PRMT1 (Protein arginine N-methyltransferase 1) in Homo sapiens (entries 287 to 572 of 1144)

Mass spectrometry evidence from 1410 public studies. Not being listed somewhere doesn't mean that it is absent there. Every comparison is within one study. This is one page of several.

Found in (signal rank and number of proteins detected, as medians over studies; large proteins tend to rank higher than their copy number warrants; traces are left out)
  skin-derived mast cells	#480 of 4100 (1 study)
  PeTa cells	#450 of 3700 (1 study)
  Mono-Mac-6 cells	#580 of 6000 (1 study)
  HBEC3-KT cells	#510 of 4600 (1 study)
  H226 cells	#420 of 3100 (1 study)
  THP-1 macrophages	#520 of 4800 (9 studies, middle half 430 to 560)
  KG-1a cells	#580 of 6000 (1 study)
  MM6 cells	#580 of 5900 (1 study)
  OCI-Ly1 cells	#670 of 7900 (1 study)
  HFFF-TERT fibroblasts (Homo sapiens with human cytomegalovirus)	#580 of 5800 (1 study)
  neural stem cell spheroids	#390 of 2600 (1 study)
  astrocytes	#480 of 4000 (3 studies, 430 to 480)
  H9 embryonic stem cells	#510 of 4600 (1 study)
  HD-MB03 cells	#500 of 4300 (2 studies)
  NCI-H1975 cells	#570 of 5500 (2 studies, 520 to 610)
  mobilized peripheral blood CD34+ cells	#700 of 8300 (1 study)
  peripheral blood leukemia cells	#580 of 5600 (3 studies, 500 to 760)
  HPDE cells	#390 of 2500 (1 study)
  pericytes (Homo sapiens with Human immunodeficiency virus 1 with Severe acute respiratory syndrome coronavirus 2)	#620 of 6500 (1 study)
  ECRF24 cells	#450 of 3300 (1 study)
  jejunal enteroids	#640 of 6700 (1 study)
  MDA-MB-231-LM2 cells	#580 of 5600 (1 study)
  A549-ACE2 cells	#590 of 5700 (3 studies, 550 to 640)
  ovarian clear cell carcinoma cells	#610 of 6100 (1 study)
  MCF7-TR cells	#440 of 3100 (1 study)
  SUIT-2 cells	#390 of 2500 (1 study)
  cancer-associated fibroblasts	#640 of 6700 (2 studies, 500 to 780)
  MDA-MB-231 cells	#520 of 4300 (38 studies, middle half 380 to 800)
  coronary artery endothelial cells	#490 of 3900 (4 studies, 340 to 670)
  HFFF-TERT fibroblasts (Homo sapiens with Human betaherpesvirus 5)	#660 of 7000 (2 studies, 510 to 810)
  LP-1 cells	#710 of 8100 (1 study)
  MFM223 and MDA-MB-231 cells	#660 of 6900 (1 study)
  ARPE-19 cells	#640 of 6600 (2 studies, 340 to 940)
  A549 cells (Homo sapiens with Severe acute respiratory syndrome coronavirus 2)	#510 of 4100 (4 studies, 240 to 800)
  BT-20 cells	#620 of 6000 (2 studies, 460 to 770)
  RPE1 cells	#490 of 3800 (4 studies, 420 to 690)
  Purkinje cells	#460 of 3400 (1 study)
  AML blasts	#610 of 5800 (2 studies, 460 to 760)
  CD8+ CAR-T cells	#640 of 6400 (1 study)
  HFFF2 cells	#650 of 6700 (1 study)
  MOLT-4 cells	#600 of 5600 (2 studies, 330 to 870)
  MNT-1 cells	#610 of 5800 (2 studies, 590 to 640)
  MRC-5 cells	#550 of 4700 (2 studies, 280 to 830)
  OCI-AML5 cells	#620 of 5900 (1 study)
  H441 cells	#700 of 7600 (3 studies, 540 to 1400)
  MM.1S cells	#610 of 5600 (8 studies, middle half 480 to 1100)
  iPSC-derived cortical neurons	#600 of 5500 (2 studies, 580 to 620)
  Ishikawa cells	#600 of 5400 (2 studies, 360 to 830)
  HFF-1 cells	#560 of 4700 (4 studies, 440 to 1200)
  HPNE cells	#580 of 4900 (1 study)
  A-498 cells	#600 of 5300 (2 studies, 400 to 790)
  MKL-1 cells (Homo sapiens with Merkel cell polyomavirus)	#520 of 3900 (1 study)
  cardiac organoids	#600 of 5200 (2 studies, 530 to 670)
  OE19 cells	#470 of 3200 (1 study)
  dermal lymphatic endothelial cells	#570 of 4600 (1 study)
  KG-1 cells	#650 of 6000 (1 study)
  Huh1 cells	#640 of 5900 (2 studies, 490 to 790)
  HepG2 cells	#640 of 5800 (21 studies, middle half 500 to 810)
  osteoblasts	#700 of 7100 (1 study)
  EOL-1 cells	#640 of 5900 (1 study)
  HEK293T cells (Homo sapiens with Severe acute respiratory syndrome coronavirus 2)	#610 of 5200 (1 study)
  A549-ACE2 cells (Homo sapiens with Severe acute respiratory syndrome-related coronavirus)	#630 of 5700 (1 study)
  HSMM-C3 cells	#540 of 4100 (1 study)
  ERα-CALUX cells	#580 of 4700 (1 study)
  KBM-7 cells	#740 of 7500 (1 study)
  MCF10A cells	#570 of 4500 (10 studies, middle half 450 to 780)
  QBI-293 cells	#710 of 7000 (1 study)
  leukemic stem/progenitor cells	#750 of 7800 (1 study)
  cardiac fibroblasts	#480 of 3200 (2 studies, 400 to 560)
  Merkel cell carcinoma xenograft tumor (Homo sapiens with Mus musculus)	#880 of 11000 (1 study)
  ovarian tumor	#730 of 7300 (3 studies, 690 to 970)
  HEL92.1.7 cells	#660 of 5800 (1 study)
  iPSC-derived neuronal cells	#760 of 7600 (1 study)
  CaOV3 cells	#620 of 5000 (1 study)
  pancreatic stellate cells	#560 of 4200 (1 study)
  SK-N-SH cells (Homo sapiens with Severe acute respiratory syndrome coronavirus 2)	#590 of 4600 (1 study)
  T24 cells	#480 of 3000 (3 studies, 370 to 1100)
  SIG-M5 cells	#670 of 5800 (1 study)
  CD4+ CAR-T cells	#620 of 5100 (1 study)
  LM3 cells	#640 of 5300 (1 study)
  Hs 578T cells	#660 of 5600 (2 studies, 640 to 670)
  meibomian gland carcinoma cells	#540 of 3800 (1 study)
  induced neurons	#670 of 5900 (5 studies, 500 to 1400)
  iPSC-derived microglia	#710 of 6500 (3 studies, 560 to 1300)
  A549-ACE2 cells (Homo sapiens with Severe acute respiratory syndrome coronavirus 2)	#660 of 5700 (3 studies, 640 to 670)
  OMM2.3 cells	#510 of 3300 (1 study)
  pericytes (Homo sapiens with Severe acute respiratory syndrome coronavirus 2)	#720 of 6500 (1 study)
  NB1 cells	#820 of 8300 (2 studies, 410 to 1200)
  Caco-2 cells (Homo sapiens with Severe acute respiratory syndrome coronavirus 2)	#640 of 5100 (4 studies, 320 to 930)
  SupT1 cells	#430 of 2300 (1 study)
  ChiPS4 cells	#560 of 3900 (1 study)
  kidney organoids	#560 of 3800 (2 studies, 510 to 610)
  NCM460 cells	#330 of 1300 (1 study)
  SK-N-BE(2) cells	#730 of 6600 (2 studies, 410 to 1100)
  dermal microvascular endothelial cells	#740 of 6700 (2 studies, 610 to 880)
  monocyte-derived mature dendritic cells (Homo sapiens with Human alphaherpesvirus 2)	#570 of 3900 (1 study)
  enteroids	#720 of 6300 (1 study)
  BEAS-2B cells	#460 of 2500 (3 studies, 210 to 1000)
  LM2 cells	#780 of 7400 (1 study)
  RC-K8 cells	#810 of 7800 (1 study)
  monocyte-derived mature dendritic cells (Homo sapiens with Human alphaherpesvirus 1)	#570 of 3900 (1 study)
  monocyte-derived mature dendritic cells	#570 of 3900 (1 study)
  imBMEP-A cells	#550 of 3500 (1 study)
  iPSC-derived midbrain dopaminergic neurons	#760 of 6800 (2 studies, 760 to 770)
  PL-21 cells	#700 of 5700 (1 study)
  adipose-derived stem cells	#520 of 3100 (1 study)
  mature monocyte-derived dendritic cells (Homo sapiens with human herpesvirus 2)	#580 of 3800 (1 study)
  SET-2 cells	#720 of 5900 (1 study)
  glioblastoma cells	#660 of 5000 (6 studies, 200 to 1000)
  92-1 cells	#510 of 2900 (1 study)
  Huh7 cells (Homo sapiens with MERS coronavirus)	#780 of 6900 (1 study)
  mature monocyte-derived dendritic cells	#580 of 3800 (1 study)
  U937 cells	#690 of 5400 (6 studies, 330 to 1500)
  PLB-985 cells	#730 of 5900 (1 study)
  SCaBER cells	#700 of 5400 (1 study)
  LPS141 cells	#770 of 6600 (1 study)
  mature monocyte-derived dendritic cells (Homo sapiens with human herpesvirus 1)	#590 of 3800 (1 study)
  AMO-1 cells	#700 of 5300 (1 study)
  HepAD38 cells	#640 of 4400 (1 study)
  RCC4 cells	#770 of 6300 (1 study)
  keratinocytes	#610 of 4000 (5 studies, 430 to 1400)
  skin tumor	#780 of 6500 (1 study)
  olfactory neuroepithelial cells	#520 of 2900 (1 study)
  intrahepatic cholangiocarcinoma cell lines	#500 of 2700 (1 study)
  SaOS-2 cells	#720 of 5400 (2 studies, 290 to 1200)
  SiHa cells	#370 of 1400 (1 study)
  lung adenocarcinoma	#680 of 4800 (2 studies, 640 to 730)
  retinal pigment epithelium	#830 of 7100 (1 study)
  NCI-H2030 cells	#740 of 5600 (2 studies, 710 to 770)
  LN-18 cells	#470 of 2300 (1 study)
  143B cells	#670 of 4500 (1 study)
  THP-1 cells	#660 of 4400 (18 studies, middle half 480 to 920)
  trophectoderm stem cells	#550 of 3000 (1 study)
  pancreatic cancer cell lines	#590 of 3500 (1 study)
  H460 cells	#690 of 4800 (2 studies, 640 to 750)
  skin fibroblasts	#650 of 4100 (9 studies, middle half 470 to 1200)
  OVCAR-3 cells	#870 of 7300 (3 studies, 340 to 1000)
  RD cells (Homo sapiens with Enterovirus A71)	#520 of 2600 (1 study)
  organotypic epidermis	#830 of 6700 (1 study)
  nasal mucosa	#640 of 4000 (1 study)
  limbal epithelial stem cells	#650 of 4100 (1 study)
  NB4 cells	#720 of 4900 (2 studies, 570 to 860)
  hCMEC/D3 cells	#760 of 5500 (2 studies, 530 to 980)
  AsPC-1 cells	#650 of 4000 (3 studies, 520 to 870)
  patient-derived tumoroids	#840 of 6600 (1 study)
  umbilical vein endothelial cells	#660 of 4100 (6 studies, 340 to 990)
  bone marrow mesenchymal progenitor cells	#600 of 3500 (1 study)
  Kasumi-1 cells	#660 of 4200 (3 studies, 260 to 1200)
  cartilage chondrocytes	#570 of 3100 (1 study)
  HK-2 cells (Homo sapiens with Severe acute respiratory syndrome coronavirus 2)	#690 of 4300 (1 study)
  peripheral blood AML blasts	#780 of 5500 (1 study)
  UPMD2 cells	#590 of 3200 (1 study)
  MRC-5 cells (Homo sapiens with Simian adenovirus Y25 with Severe acute respiratory syndrome coronavirus 2)	#810 of 5900 (1 study)
  SK-MEL-2 cells	#850 of 6600 (1 study)
  hepatic progenitor cells	#610 of 3400 (1 study)
  naive T cells	#780 of 5400 (1 study)
  iPSC-derived myoblasts	#800 of 5700 (1 study)
  iPSC-derived retinal pigment epithelium	#930 of 7600 (1 study)
  U-87 MG cells	#770 of 5200 (4 studies, 500 to 1100)
  myoblasts	#550 of 2700 (2 studies, 430 to 680)
  786-O cells	#430 of 1600 (1 study)
  Hs 766T cells	#560 of 2700 (1 study)
  bone marrow leukemic blasts	#500 of 2200 (1 study)
  OE33 cells	#730 of 4600 (2 studies, 460 to 990)
  H292 cells	#440 of 1700 (1 study)
  dermal fibroblasts	#790 of 5300 (10 studies, middle half 540 to 860)
  chronic lymphocytic leukemia cells	#670 of 3800 (3 studies, 390 to 1600)
  Huh7 xenograft tumor (Homo sapiens with Mus musculus)	#720 of 4400 (1 study)
  1411H cells	#500 of 2100 (1 study)
  cytotrophoblast progenitor cells	#590 of 2900 (1 study)
  MDA-MB-415 cells	#690 of 4000 (1 study)
  KM12 cells	#810 of 5500 (2 studies, 780 to 840)
  iPSC-derived neural stem cells (Homo sapiens with Dengue virus)	#420 of 1500 (1 study)
  lymphoblastoid cells	#660 of 3600 (2 studies, 430 to 880)
  D283 Med cells	#1100 of 9600 (1 study)
  mesenchymal stem cells	#760 of 4800 (4 studies, 450 to 1300)
  H1944 cells	#570 of 2700 (1 study)
  iPSC-derived neural cells	#1000 of 8300 (1 study)
  KURAMOCHI cells	#790 of 5100 (1 study)
  OVCAR-8 cells	#710 of 4100 (2 studies, 710 to 720)
  femoral artery	#670 of 3600 (1 study)
  HEL cells	#830 of 5500 (1 study)
  SW480 and SW620 cells	#680 of 3700 (1 study)
  brain organoids (Homo sapiens with Oropouche virus)	#810 of 5200 (1 study)
  hematopoietic stem cells	#660 of 3500 (1 study)
  WI-38 cells	#560 of 2500 (1 study)
  colon organoids	#650 of 3300 (3 studies, 520 to 1000)
  stem cell-derived cardiomyocyte aggregates	#710 of 4000 (1 study)
  ME-1 cells	#860 of 5800 (1 study)
  nasal epithelium ALI culture	#740 of 4300 (1 study)
  umbilical cord blood	#530 of 2200 (1 study)
  patient-derived glioblastoma cells	#720 of 4100 (1 study)
  HaCaT cells	#640 of 3200 (8 studies, middle half 480 to 760)
  dentate gyrus	#790 of 4900 (1 study)
  C3A cells	#670 of 3400 (1 study)
  KGN cells	#730 of 4100 (3 studies, 460 to 1000)
  exocrine pancreas	#870 of 5800 (2 studies, 800 to 940)
  SW1463 cells	#1100 of 8600 (1 study)
  memory T cells	#850 of 5500 (1 study)
  CuFi-5 cells	#690 of 3700 (1 study)
  SNU-387 cells	#910 of 6300 (2 studies, 820 to 1000)
  WPMY-1 cells	#640 of 3100 (1 study)
  colorectal adenoma	#830 of 5200 (2 studies, 680 to 990)
  SK-BR-3 cells	#860 of 5600 (3 studies, 650 to 870)
  lung tumor	#800 of 4700 (5 studies, 660 to 1500)
  microglia	#990 of 7200 (1 study)
  cardiac microtissue	#670 of 3300 (1 study)
  hepatocyte-like cells	#660 of 3300 (1 study)
  urothelial tumor cells	#710 of 3700 (1 study)
  prostate cancer cells	#980 of 7100 (3 studies, 480 to 1100)
  blastocyst	#890 of 5800 (1 study)
  tumor interstitial fluid	#440 of 1400 (2 studies, 310 to 560)
  transplanted colon organoids	#810 of 4700 (1 study)
  liver metastasis	#1000 of 7000 (1 study)
  Tig120 fibroblasts	#710 of 3500 (1 study)
  K029A cells	#980 of 6600 (1 study)
  Huh7 cells (Homo sapiens with Zika virus)	#510 of 1800 (1 study)
  ML-2 cells	#920 of 5800 (1 study)
  acute myeloid leukemia cells	#800 of 4300 (1 study)
  valve interstitial cells	#1100 of 7600 (1 study)
  low-density neutrophils	#700 of 3200 (1 study)
  NCI-H292 cells	#550 of 2000 (1 study)
  OVSAHO cells	#860 of 5000 (1 study)
  BT-549 cells	#940 of 5900 (4 studies, 480 to 1100)
  OCI-AML2 cells	#820 of 4400 (2 studies, 600 to 1000)
  skeletal muscle myotubes	#720 of 3400 (2 studies, 480 to 970)
  urothelial tumoroids	#760 of 3800 (1 study)
  Burkitt lymphoma tumor	#860 of 4900 (1 study)
  MUTZ-3 cells	#800 of 4200 (1 study)
  naive B cells	#710 of 3300 (2 studies, 330 to 1100)
  SK-OV-3 cells	#860 of 4800 (3 studies, 660 to 1100)
  pancreatic β-like cell spheroids	#600 of 2400 (1 study)
  JSQ-3 cells	#710 of 3300 (1 study)
  myoblasts (Homo sapiens with Zika virus)	#720 of 3300 (1 study)
  nasal epithelium ALI culture (Homo sapiens with Severe acute respiratory syndrome coronavirus 2)	#820 of 4300 (1 study)
  iPSC-derived neural stem cells	#480 of 1500 (1 study)
  Huh7 cells (Homo sapiens with Poliovirus)	#530 of 1800 (1 study)
  granulosa cells	#800 of 4000 (4 studies, 460 to 1200)
  lung	#920 of 5300 (6 studies, 670 to 1800)
  CD34+ hematopoietic stem/progenitor cells	#1100 of 7000 (1 study)
  cancer cell lines	#1100 of 6900 (2 studies, 330 to 1800)
  prostate cancer organoids	#1100 of 7100 (1 study)
  honeycomb cyst airway	#760 of 3500 (1 study)
  head and neck squamous cell carcinoma tumor	#1200 of 9200 (1 study)
  pancreatic tumor	#1100 of 7600 (3 studies, 990 to 1400)
  luminal progenitor cells	#990 of 5800 (1 study)
  CD4+ T cells	#940 of 5200 (4 studies, 540 to 1100)
  air-liquid interface bronchial epithelial cultures (Homo sapiens with Rhinovirus C)	#570 of 1900 (1 study)
  right ventricle myocardium	#670 of 2600 (1 study)
  breast tumor	#840 of 4100 (7 studies, 430 to 1500)
  HSC-6 cells	#750 of 3200 (1 study)
  QH cells	#780 of 3500 (1 study)
  iPSC-derived neural stem cells (Homo sapiens with Zika virus)	#510 of 1500 (1 study)
  melanoma	#1100 of 7300 (3 studies, 120 to 1500)
  Mast97 cells	#1200 of 8700 (1 study)
  EBC-1 cells	#950 of 5000 (2 studies, 640 to 1300)
  anterior lens capsule	#990 of 5500 (1 study)
  cortical neurons	#630 of 2200 (1 study)
  SCC-25 cells	#770 of 3300 (1 study)
  myotubes	#680 of 2500 (3 studies, 340 to 1000)
  peripheral blood mononuclear cells	#1000 of 5900 (5 studies, 890 to 2500)
  Capan-2 cells	#820 of 3700 (2 studies, 570 to 1100)
  craniopharyngioma	#810 of 3600 (1 study)
  SNU-475 cells	#430 of 1000 (1 study)
  RPMI-8226 cells	#1100 of 6200 (2 studies, 400 to 1800)
  RH36 cells	#900 of 4300 (1 study)
  HFF cells infected with parasites (Toxoplasma gondii with Homo sapiens)	#880 of 4000 (1 study)
  T47D cells	#910 of 4300 (8 studies, middle half 850 to 1100)
  WM-266-4 cells	#700 of 2500 (1 study)
  NCI-H23 cells	#1000 of 5400 (2 studies, 710 to 1400)
  AC16 cells (Homo sapiens with Severe acute respiratory syndrome coronavirus 2)	#940 of 4400 (1 study)
  monocyte-derived macrophages	#1100 of 5700 (7 studies, 810 to 2200)
  intestinal epithelial cell monolayers	#1100 of 5500 (1 study)
  RMG-1 cells	#730 of 2500 (1 study)
  olfactory mucosa	#850 of 3300 (1 study)
  gingival fibroblasts (Homo sapiens with Human alphaherpesvirus 1)	#1100 of 5200 (1 study)
  pancreatic islets	#1000 of 4700 (3 studies, 700 to 1500)
  MO3.13 cells	#660 of 2000 (3 studies, 270 to 880)
  HPAF-II cells	#920 of 3800 (2 studies, 790 to 1000)
  HMC3 cells	#1300 of 8100 (2 studies, 280 to 2400)
  H1975 cells	#820 of 3000 (1 study)
  HCC1937 cells	#950 of 4100 (1 study)
  amniotic fluid cells	#780 of 2700 (1 study)
  cortical organoids	#1000 of 4800 (5 studies, 470 to 1600)
  skull	#990 of 4200 (2 studies, 530 to 1400)
  iPSC-derived skeletal muscle cells	#520 of 1200 (1 study)